Title: Rhodotorula toruloides RHTO_07462 ATP-dependent rna helicase dbp2

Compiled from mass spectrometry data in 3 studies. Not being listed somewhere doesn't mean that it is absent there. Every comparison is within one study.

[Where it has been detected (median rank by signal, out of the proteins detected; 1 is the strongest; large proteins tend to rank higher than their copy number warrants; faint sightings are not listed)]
- cultured cells [rank 340 of 2800 (3 studies, 290 to 360)]

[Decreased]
- Rhodotorula toruloides cells grown on xylose in batch bioreactors; 120 h stationary phase vs 48 h exponential phase: 1.9-fold (n=3)
- Rhodotorula toruloides cells grown on xylose in batch bioreactors; 168 h late stationary phase vs 48 h exponential phase: 2.1-fold (n=3)